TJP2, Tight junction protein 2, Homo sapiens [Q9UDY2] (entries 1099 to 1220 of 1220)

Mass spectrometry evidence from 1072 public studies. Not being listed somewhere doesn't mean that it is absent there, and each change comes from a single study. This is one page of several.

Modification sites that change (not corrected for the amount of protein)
- S450 phosphorylation (Q9UDY2): DYRK1A(WT)-SFB overexpression vs parental, in human RPE-1 retinal pigment epithelial cells: 1.7× lower (n=4)
- S450 phosphorylation (Q9UDY2): kinase-dead DYRK1A(K188R)-SFB vs wild-type DYRK1A-SFB overexpression, in human RPE-1 retinal pigment epithelial cells: 1.7× higher (n=4)
- S461 phosphorylation (Q9UDY2): 30 min anti-IgM stimulation vs unstimulated, both with DMSO solvent, in human BL-2 Burkitt lymphoma cells: 1.3× lower (n=2)
- S461 phosphorylation (Q9UDY2): CRP-XL (10 µg/ml, 5 min) vs resting, in washed blood platelets from healthy adult volunteers: 1.7× lower (n=5)
- S461 phosphorylation (Q9UDY2): vvDD-IL2 vaccinia virus infection vs mock, in human PANC-1 pancreatic carcinoma cells: 1.7× lower (n=4)
- S461 phosphorylation (Q9UDY2): 2 µM rosiglitazone vs solvent control, in differentiated human SGBS adipocytes at day 12: 4× higher (n=4)
- S461 phosphorylation (Q9UDY2): 4 days vs 0 min of differentiation, in human pluripotent stem cells differentiating into cerebral organoids: 2.2× lower (n=4)
- S461 phosphorylation (Q9UDY2): 8 days vs 0 min of differentiation, in human pluripotent stem cells differentiating into cerebral organoids: 2.5× lower (n=4)
- S461 phosphorylation (Q9UDY2): MRTX1257 (72 h) vs DMSO, in human SW837 colorectal cancer cells: 1.5× lower (n=4)
- S499 phosphorylation (Q9UDY2): 10% serum (10 min) vs untreated, in human cardiac myocytes (HCM) in culture: 2.2× higher (n=4)
- S499 phosphorylation (Q9UDY2): DYRK1A(WT)-SFB overexpression vs parental, in human RPE-1 retinal pigment epithelial cells: 2.2× higher (n=4)
- S499 phosphorylation (Q9UDY2): kinase-dead DYRK1A(K188R)-SFB vs wild-type DYRK1A-SFB overexpression, in human RPE-1 retinal pigment epithelial cells: 2.7× lower (n=4)
- S590 phosphorylation (Q9UDY2): 10% serum (10 min) vs untreated, in human ML-1 cells: 2.1× lower (n=4)
- S702 phosphorylation (Q9UDY2): 30 min anti-IgM stimulation vs unstimulated, both with DMSO solvent, in human BL-2 Burkitt lymphoma cells: 1.4× lower (n=2)
- S702 phosphorylation (Q9UDY2): CRP-XL (10 µg/ml, 5 min) vs resting, in washed blood platelets from healthy adult volunteers: 1.6× lower (n=5)
- S702 phosphorylation (Q9UDY2): 10% serum (10 min) vs untreated, in human BT-474 cells: 3.2× lower (n=4)
- S702 phosphorylation (Q9UDY2): 10% serum (10 min) vs untreated, in human cardiac myocytes (HCM) in culture: 13× lower (n=4)
- S702 phosphorylation (Q9UDY2): 10% serum (10 min) vs untreated, in human DLD-1 cells: 3× lower (n=4)
- S702 phosphorylation (Q9UDY2): osimertinib-resistant AZR4 vs sensitive parental, both treated with 50 nM osimertinib for 1 h, in human H1975 lung adenocarcinoma cells: 1.5× higher (n=3)
- S702 phosphorylation (Q9UDY2): 10% serum (10 min) vs untreated, in human HaCaT cells: 1.5× lower (n=4)
- S702 phosphorylation (Q9UDY2): 10% serum (10 min) vs untreated, in human HepG2 cells: 2.2× lower (n=4)
- S702 phosphorylation (Q9UDY2): 10% serum (10 min) vs untreated, in human ML-1 cells: 24× lower (n=4)
- S702 phosphorylation (Q9UDY2): cisplatin for 24 h vs untreated, V5 control cells, in human OVCAR5 ovarian cancer cells: 3.5× lower (n=4)
- S702 phosphorylation (Q9UDY2): cisplatin for 24 h vs untreated, V5-CT45 cells, in human OVCAR5 ovarian cancer cells: 2.6× lower (n=4)
- S702 phosphorylation (Q9UDY2): brigatinib (2.5 µM, 24 h) vs untreated, in human OVCAR-8 ovarian cancer cells: 1.8× lower (n=3)
- S702 phosphorylation (Q9UDY2): okadaic acid vs untreated, in human retinal pigment epithelial cells: 1.5× lower (n=3)
- S702 phosphorylation (Q9UDY2): 1 day vs 0 min of differentiation, in human pluripotent stem cells differentiating into cerebral organoids: 1.4× lower (n=4)
- S702 phosphorylation (Q9UDY2): 4 days vs 0 min of differentiation, in human pluripotent stem cells differentiating into cerebral organoids: 2.9× lower (n=4)
- S702 phosphorylation (Q9UDY2): 8 days vs 0 min of differentiation, in human pluripotent stem cells differentiating into cerebral organoids: 3.6× lower (n=4)
- S702 phosphorylation (Q9UDY2): LB-100 (4 µM, 12 h) vs untreated, in human SW-480 colorectal adenocarcinoma cells: 1.6× lower (n=4)
- S702 phosphorylation (Q9UDY2): MRTX1257 (72 h) vs DMSO, in human SW837 colorectal cancer cells: 1.3× lower (n=4)
- S702 phosphorylation (Q9UDY2): hypoxia and glucose deprivation vs normoxia and glucose-replete, in human T24 bladder cancer cells: 2.2× higher (n=3)
- S913 phosphorylation (Q9UDY2): 30 min anti-IgM stimulation vs unstimulated, both with DMSO solvent, in human BL-2 Burkitt lymphoma cells: 1.3× lower (n=2)
- S913 phosphorylation (Q9UDY2): CRP-XL (10 µg/ml, 5 min) vs resting, in washed blood platelets from healthy adult volunteers: 1.9× higher (n=5)
- S913 phosphorylation (Q9UDY2): 10% serum (10 min) vs untreated, in human cardiac myocytes (HCM) in culture: 1.7× lower (n=4)
- S913 phosphorylation (Q9UDY2): 10% serum (10 min) vs untreated, in human ML-1 cells: 2× lower (n=4)
- S913 phosphorylation (Q9UDY2): MRTX1257 (72 h) vs DMSO, in human SW837 colorectal cancer cells: 1.3× lower (n=4)
- S920 phosphorylation (Q9UDY2): CRP-XL (10 µg/ml, 5 min) vs resting, in washed blood platelets from healthy adult volunteers: 1.8× lower (n=5)
- S920 phosphorylation (Q9UDY2): cisplatin for 24 h vs untreated, V5 control cells, in human OVCAR5 ovarian cancer cells: 2.5× higher (n=4)
- S920 phosphorylation (Q9UDY2): 2 µM rosiglitazone vs solvent control, in differentiated human SGBS adipocytes at day 12: quantified only in rosiglitazone (n=4)
- S961 phosphorylation (Q9UDY2): 10% serum (10 min) vs untreated, in human ML-1 cells: 2.9× higher (n=4)
- S961 phosphorylation (Q9UDY2): 4 days vs 0 min of differentiation, in human pluripotent stem cells differentiating into cerebral organoids: 1.9× lower (n=4)
- S961 phosphorylation (Q9UDY2): 8 days vs 0 min of differentiation, in human pluripotent stem cells differentiating into cerebral organoids: 2× lower (n=4)
- S961 and/or S966 phosphorylation (Q9UDY2): 2 µM rosiglitazone vs solvent control, in differentiated human SGBS adipocytes at day 12: 2.6× higher (n=4)
- S966 phosphorylation (Q9UDY2): CT45 siRNA vs control siRNA, untreated, in human 59M ovarian cancer cells: 1.6× lower (n=4)
- S966 phosphorylation (Q9UDY2): 10% serum (10 min) vs untreated, in human HaCaT cells: 1.6× lower (n=4)
- S966 phosphorylation (Q9UDY2): 4 days vs 0 min of differentiation, in human pluripotent stem cells differentiating into cerebral organoids: 2.2× lower (n=4)
- S966 phosphorylation (Q9UDY2): 8 days vs 0 min of differentiation, in human pluripotent stem cells differentiating into cerebral organoids: 2.4× lower (n=4)
- S978 phosphorylation (Q9UDY2): hypoxia and glucose deprivation vs normoxia and glucose-replete, in human 5637 bladder cancer cells: 3× higher (n=3)
- S978 phosphorylation (Q9UDY2): 30 min anti-IgM stimulation vs unstimulated, both with DMSO solvent, in human BL-2 Burkitt lymphoma cells: 1.6× lower (n=2)
- S978 phosphorylation (Q9UDY2): CRP-XL (10 µg/ml, 5 min) vs resting, in washed blood platelets from healthy adult volunteers: 1.7× lower (n=5)
- S978 phosphorylation (Q9UDY2): VEGFA (5 min) vs untreated, in human coronary artery endothelial cells in culture: 2.6× lower (n=4)
- S978 phosphorylation (Q9UDY2): VEGFA (15 min) vs untreated, in human coronary artery endothelial cells in culture: 1.9× lower (n=4)
- S978 phosphorylation (Q9UDY2): 10% serum (10 min) vs untreated, in human HaCaT cells: 1.7× lower (n=4)
- S978 phosphorylation (Q9UDY2): 10% serum (10 min) vs untreated, in human ML-1 cells: 3.2× lower (n=4)
- S978 phosphorylation (Q9UDY2): cisplatin for 24 h vs untreated, V5 control cells, in human OVCAR5 ovarian cancer cells: 1.7× higher (n=4)
- S978 phosphorylation (Q9UDY2): vvDD-IL2 vaccinia virus infection vs mock, in human PANC-1 pancreatic carcinoma cells: 1.4× lower (n=4)
- S978 phosphorylation (Q9UDY2): okadaic acid vs untreated, in human retinal pigment epithelial cells: 1.4× lower (n=3)
- S978 phosphorylation (Q9UDY2): DYRK1A(WT)-SFB overexpression vs parental, in human RPE-1 retinal pigment epithelial cells: 1.5× lower (n=4)
- S978 phosphorylation (Q9UDY2): kinase-dead DYRK1A(K188R)-SFB vs wild-type DYRK1A-SFB overexpression, in human RPE-1 retinal pigment epithelial cells: 1.8× higher (n=4)
- S978 phosphorylation (Q9UDY2): 2 µM rosiglitazone vs solvent control, in differentiated human SGBS adipocytes at day 12: 2.8× higher (n=4)
- S978 phosphorylation (Q9UDY2): differentiated adipocytes (solvent) vs preadipocytes, in differentiated human SGBS adipocytes at day 12 vs human SGBS preadipocytes: 22× higher (n=4)
- S978 phosphorylation (Q9UDY2): 4 days vs 0 min of differentiation, in human pluripotent stem cells differentiating into cerebral organoids: 2.1× lower (n=4)
- S978 phosphorylation (Q9UDY2): 8 days vs 0 min of differentiation, in human pluripotent stem cells differentiating into cerebral organoids: 3.1× lower (n=4)
- S979 phosphorylation (Q9UDY2): RICTOR shRNA vs scrambled shRNA, both after ionizing irradiation, in human ACHN kidney cancer cells with RICTOR shRNA vs human ACHN kidney cancer cells with scrambled shRNA: 3.6× lower (n=4)
- S979 phosphorylation (Q9UDY2): CRP-XL (10 µg/ml, 5 min) vs resting, in washed blood platelets from healthy adult volunteers: 1.4× lower (n=5)
- S979 phosphorylation (Q9UDY2): 10% serum (10 min) vs untreated, in human cardiac myocytes (HCM) in culture: 2.2× higher (n=4)
- S979 phosphorylation (Q9UDY2): 10% serum (10 min) vs untreated, in human ML-1 cells: 1.7× higher (n=4)
- S979 phosphorylation (Q9UDY2): okadaic acid vs untreated, in human retinal pigment epithelial cells: 1.4× lower (n=3)
- S979 phosphorylation (Q9UDY2): 2 µM rosiglitazone vs solvent control, in differentiated human SGBS adipocytes at day 12: 2.6× higher (n=4)
- S979 phosphorylation (Q9UDY2): 8 days vs 0 min of differentiation, in human pluripotent stem cells differentiating into cerebral organoids: 2.7× lower (n=4)
- S986 phosphorylation (Q9UDY2): 10% serum (10 min) vs untreated, in human cardiac myocytes (HCM) in culture: 1.6× higher (n=4)
- S986 phosphorylation (Q9UDY2): activation for 18 h vs unstimulated, in human Jurkat T cells: 1.5× lower (n=3)
- S986 phosphorylation (Q9UDY2): 10% serum (10 min) vs untreated, in human ML-1 cells: 1.6× higher (n=4)
- S986 phosphorylation (Q9UDY2): cisplatin for 24 h vs untreated, V5 control cells, in human OVCAR5 ovarian cancer cells: 1.9× higher (n=4)
- S986 phosphorylation (Q9UDY2): cisplatin for 24 h vs untreated, V5-CT45 cells, in human OVCAR5 ovarian cancer cells: 2× higher (n=4)
- S986 phosphorylation (Q9UDY2): okadaic acid vs untreated, in human retinal pigment epithelial cells: 1.4× lower (n=3)
- S986 phosphorylation (Q9UDY2): 2 µM rosiglitazone vs solvent control, in differentiated human SGBS adipocytes at day 12: 5.3× higher (n=4)
- S986 phosphorylation (Q9UDY2): differentiated adipocytes (solvent) vs preadipocytes, in differentiated human SGBS adipocytes at day 12 vs human SGBS preadipocytes: 2.1× higher (n=4)
- S986 phosphorylation (Q9UDY2): 4 days vs 0 min of differentiation, in human pluripotent stem cells differentiating into cerebral organoids: 2× lower (n=4)
- S986 phosphorylation (Q9UDY2): 8 days vs 0 min of differentiation, in human pluripotent stem cells differentiating into cerebral organoids: 2.3× lower (n=4)
- S986 phosphorylation (Q9UDY2): MRTX1257 (72 h) vs DMSO, in human SW837 colorectal cancer cells: 1.5× higher (n=4)
- T1027 phosphorylation (Q9UDY2): CRP-XL (10 µg/ml, 5 min) vs resting, in washed blood platelets from healthy adult volunteers: 2.1× higher (n=5)
- T1027 phosphorylation (Q9UDY2): orthochromatic stage vs polychromatophilic stage, in FACS-sorted erythroid cells from in vitro differentiation of human CD34+ hematopoietic stem and progenitor cells: 2.2× lower (n=4)
- T1027 phosphorylation (Q9UDY2): okadaic acid vs untreated, in human retinal pigment epithelial cells: 3.3× higher (n=3)
- T1027 phosphorylation (Q9UDY2): DYRK1A(WT)-SFB overexpression vs parental, in human RPE-1 retinal pigment epithelial cells: 1.8× lower (n=4)
- T1027 phosphorylation (Q9UDY2): kinase-dead DYRK1A(K188R)-SFB vs wild-type DYRK1A-SFB overexpression, in human RPE-1 retinal pigment epithelial cells: 1.4× higher (n=4)
- T1027 phosphorylation (Q9UDY2): 4 days vs 0 min of differentiation, in human pluripotent stem cells differentiating into cerebral organoids: 2.5× lower (n=4)
- T1027 phosphorylation (Q9UDY2): 8 days vs 0 min of differentiation, in human pluripotent stem cells differentiating into cerebral organoids: 2.5× lower (n=4)
- T1027 phosphorylation (Q9UDY2): LB-100 (4 µM, 12 h) vs untreated, in human SW-480 colorectal adenocarcinoma cells: 3.4× higher (n=4)
- T1054 phosphorylation (Q9UDY2): MRTX1257 (72 h) vs DMSO, in human NCI-H358 lung cancer cells: 1.3× higher (n=4)
- T1054 phosphorylation (Q9UDY2): 10% serum (10 min) vs untreated, in human HaCaT cells: 6.1× lower (n=4)
- T1131 phosphorylation (Q9UDY2): hypoxia and glucose deprivation vs normoxia and glucose-replete, in human 5637 bladder cancer cells: 3× lower (n=3)
- T1131 phosphorylation (Q9UDY2): 4 days vs 0 min of differentiation, in human pluripotent stem cells differentiating into cerebral organoids: 2.4× lower (n=4)
- T1131 phosphorylation (Q9UDY2): 8 days vs 0 min of differentiation, in human pluripotent stem cells differentiating into cerebral organoids: 2.1× lower (n=4)
- T1131 phosphorylation (Q9UDY2): LB-100 (4 µM, 12 h) vs untreated, in human SW-480 colorectal adenocarcinoma cells: 4.9× higher (n=4)
- T445 phosphorylation (Q9UDY2): 10% serum (10 min) vs untreated, in human HaCaT cells: 3.1× lower (n=4)
- T445 phosphorylation (Q9UDY2): monkeypox virus infection (24 h) vs mock, in human foreskin fibroblast HFF-1 cells: 2.3× lower (n=5)
- T445 phosphorylation (Q9UDY2): 4 days vs 0 min of differentiation, in human pluripotent stem cells differentiating into cerebral organoids: 2.1× lower (n=4)
- T445 phosphorylation (Q9UDY2): 8 days vs 0 min of differentiation, in human pluripotent stem cells differentiating into cerebral organoids: 2.4× lower (n=4)
- T445 phosphorylation (Q9UDY2): LB-100 (4 µM, 12 h) vs untreated, in human SW-480 colorectal adenocarcinoma cells: 1.7× higher (n=4)
- T455 phosphorylation (Q9UDY2): hypoxia and glucose deprivation vs normoxia and glucose-replete, in human 5637 bladder cancer cells: 1.8× lower (n=3)
- T455 phosphorylation (Q9UDY2): kinase-dead DYRK1A(K188R)-SFB vs wild-type DYRK1A-SFB overexpression, in human RPE-1 retinal pigment epithelial cells: 1.5× lower (n=4)
- T455 phosphorylation (Q9UDY2): LB-100 (4 µM, 12 h) vs untreated, in human SW-480 colorectal adenocarcinoma cells: 2.7× higher (n=4)
- T462 phosphorylation (Q9UDY2): 2 µM rosiglitazone vs solvent control, in differentiated human SGBS adipocytes at day 12: 8.5× higher (n=4)
- T707 phosphorylation (Q9UDY2): 4 days vs 0 min of differentiation, in human pluripotent stem cells differentiating into cerebral organoids: 3.6× lower (n=4)
- T707 phosphorylation (Q9UDY2): 8 days vs 0 min of differentiation, in human pluripotent stem cells differentiating into cerebral organoids: 3.5× lower (n=4)
- T925 phosphorylation (Q9UDY2): 2 µM rosiglitazone vs solvent control, in differentiated human SGBS adipocytes at day 12: quantified only in rosiglitazone (n=4)
- T933 phosphorylation (Q9UDY2): 2 µM rosiglitazone vs solvent control, in differentiated human SGBS adipocytes at day 12: quantified only in rosiglitazone (n=4)
- Y1118 tyrosine phosphorylation (Q9UDY2): CSK inhibitor (15 min) vs DMSO, in human DOHH2 B-cell lymphoma cells: 2× lower (n=3)
- Y1118 tyrosine phosphorylation (Q9UDY2): CSK inhibitor (120 min) vs DMSO, in human DOHH2 B-cell lymphoma cells: 2.2× lower (n=3)
- Y1118 phosphorylation (Q9UDY2): imatinib-resistant ImR vs parental K562, both drug-free, in human K562 chronic myeloid leukemia cells and their imatinib-resistant derivative ImR: 3.2× higher (n=4)
- Y1118 phosphorylation (Q9UDY2): regorafenib, selumetinib, vemurafenib and GDC-0994 combination vs vehicle, in human SW620 colorectal carcinoma cells: 1.9× lower (n=2)
- Y1118 tyrosine phosphorylation (Q9UDY2): 3-IB-PP1 (120 min) vs DMSO, in human TMD8 B-cell lymphoma cells expressing analog-sensitive CSK-T266G: 13× higher (n=2)
- Y1157 phosphorylation (Q9UDY2): CRP-XL (10 µg/ml, 5 min) vs resting, in washed blood platelets from healthy adult volunteers: 1.4× lower (n=5)
- Y1166 phosphorylation (Q9UDY2): MRTX1257 (72 h) vs DMSO, in human SW837 colorectal cancer cells: 2.3× lower (n=4)
- Y249 phosphorylation (Q9UDY2): 30 min anti-IgM stimulation vs unstimulated, both with DMSO solvent, in human BL-2 Burkitt lymphoma cells: 2.2× higher (n=2)
- Y257 phosphorylation (Q9UDY2): 30 min anti-IgM stimulation vs unstimulated, both with DMSO solvent, in human BL-2 Burkitt lymphoma cells: 1.6× higher (n=2)
- Y265 phosphorylation (Q9UDY2): imatinib-resistant ImR vs parental K562, both drug-free, in human K562 chronic myeloid leukemia cells and their imatinib-resistant derivative ImR: 2.3× higher (n=4)
- Y265 phosphorylation (Q9UDY2): imatinib vs untreated in K562, in human K562 chronic myeloid leukemia cells and their imatinib-resistant derivative ImR: 2.4× higher (n=4)
- Y269 phosphotyrosine (Q9UDY2): BTK L528W vs wild-type BTK, both DMSO-treated, in human TMD8 lymphoma cells expressing BTK: 8.1× higher (n=2)
- Y574 phosphotyrosine (Q9UDY2): ETC-159 (56 h) vs vehicle, in orthotopic xenograft tumours of human HPAF-II pancreatic cancer cells in NSG mice: 4.4× higher (n=5)